# Candida albicans AHP1 – Thioredoxin peroxidase [Q5AF44]

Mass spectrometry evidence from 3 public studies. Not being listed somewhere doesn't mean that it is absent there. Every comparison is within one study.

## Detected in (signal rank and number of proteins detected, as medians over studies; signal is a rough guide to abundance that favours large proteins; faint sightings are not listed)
cultured cells  #140 of 3800 (2 studies, 55 to 230)
bone marrow-derived macrophages (Mus musculus with Candida albicans)  #1000 of 9300 (1 study)

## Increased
Candida albicans cells; gid5 deletion vs wild type: 1.6-fold (n=3)
Candida albicans cells; gid4 deletion vs wild type, before copper stress: 1.6-fold (n=3)
Candida albicans cells; gid4 deletion vs wild type, 15 min copper stress: 1.5-fold (n=3)

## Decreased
Candida albicans SC5314 cells; Spider medium vs YNB minimal medium: 3.8-fold (n=4)